Title: Mus musculus A disintegrin and metalloproteinase with thrombospondin motifs 5 (Adamts5)

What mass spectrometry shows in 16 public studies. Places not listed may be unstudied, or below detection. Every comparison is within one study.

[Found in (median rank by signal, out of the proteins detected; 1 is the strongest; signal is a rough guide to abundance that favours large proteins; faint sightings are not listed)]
podocytes	#950 of 7400 (1 study)
lung fibroblasts	#2700 of 7100 (1 study)
glomeruli	#3300 of 9700 (1 study)
epididymal white adipose tissue	#2700 of 6700 (2 studies, 370 to 5100)
mIMCD3 cells	#2500 of 5400 (1 study)
mesangial cells	#2200 of 3500 (1 study)
kidney glomerulus	#3600 of 8800 (1 study)
glomerulus	#4200 of 7400 (2 studies, 3600 to 4700)
embryonic fibroblasts	#3900 of 6000 (2 studies, 1800 to 6100)
visceral adipose tissue	#4800 of 8700 (1 study)
subcutaneous adipose tissue	#4800 of 8700 (1 study)
cortical neurons	#5200 of 8600 (1 study)
thoracic aorta	#5500 of 7900 (1 study)
MIN6 cells	#5800 of 8300 (1 study)

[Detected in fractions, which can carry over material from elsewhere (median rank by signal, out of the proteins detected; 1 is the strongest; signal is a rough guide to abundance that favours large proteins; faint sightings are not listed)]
dermal microvascular endothelial cells, extracellular vesicles	#130 of 3300 (1 study)
dermal fibroblasts, extracellular matrix	#68 of 250 (1 study)

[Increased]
quiescent primary lung fibroblasts from mice, grown to confluence in culture; 450 mOsm/l medium vs 350 mOsm/l control, both at 37 °C: 1.4-fold (n=2)
matrix vesicles isolated from extracellular matrix of MC3T3-E1 mouse osteoblast cultures; day 21 vs day 7 of osteogenic differentiation: 1.4-fold (n=3)

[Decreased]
quiescent primary lung fibroblasts from mice, grown to confluence in culture; 32 °C vs 37 °C, both in 350 mOsm/l medium: 1.5-fold (n=2)

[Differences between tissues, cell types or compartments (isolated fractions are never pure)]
Mus musculus; mesangial cells vs endothelial cells: quantified only in mesangial (n=5)